Mus musculus Pcdhga2 – Protocadherin gamma A2 [Q91XY6]

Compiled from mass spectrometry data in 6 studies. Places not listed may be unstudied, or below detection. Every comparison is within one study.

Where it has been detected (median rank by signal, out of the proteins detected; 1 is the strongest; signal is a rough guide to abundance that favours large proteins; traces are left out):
  cerebrospinal fluid	rank 1100 of 1900 (1 study)
  dentate gyrus	rank 1800 of 4700 (1 study)
  cortical neurons	rank 3200 of 8600 (1 study)
  cortex	rank 4600 of 6700 (1 study)
  primary neurons	rank 6300 of 9200 (1 study)

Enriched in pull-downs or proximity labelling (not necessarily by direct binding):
  anti-IgLON5 antibody-induced IgLON5 cluster proximity labeling vs control IgG labeling — primary hippocampal neurons from wild-type neonatal mice cultured to DIV12, biotinylated by antibody-guided proximity labeling — 7.7-fold (n=4)